Title: 5', 3'-nucleotidase, cytosolic (NT5C), Sus scrofa [I3LQS2]

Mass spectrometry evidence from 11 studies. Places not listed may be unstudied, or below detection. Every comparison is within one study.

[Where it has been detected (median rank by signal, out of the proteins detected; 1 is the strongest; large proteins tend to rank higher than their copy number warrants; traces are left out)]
pancreatic ductal organoids  no. 990 of 8300 (1 study)
jejunum  no. 760 of 3500 (1 study)
ileum  no. 780 of 3300 (1 study)
distal colon  no. 830 of 3200 (1 study)
duodenum  no. 1300 of 3500 (1 study)
blood plasma  no. 700 of 1000 (1 study)
proximal colon  no. 1300 of 3500 (1 study)
liver  no. 1800 of 5600 (1 study)
stomach fundus  no. 1200 of 2400 (1 study)
stomach pylorus  no. 1300 of 3000 (1 study)
cecum  no. 1500 of 3500 (1 study)
lung  no. 1800 of 4600 (1 study)
sperm  no. 1200 of 1800 (1 study)
granulosa cells  no. 2400 of 4300 (1 study)
endometrium  no. 2800 of 5100 (1 study)
lung  no. 3500 of 6100 (1 study)
pancreas  no. 4000 of 6900 (1 study)
anterior pituitary cells  no. 3900 of 6400 (1 study)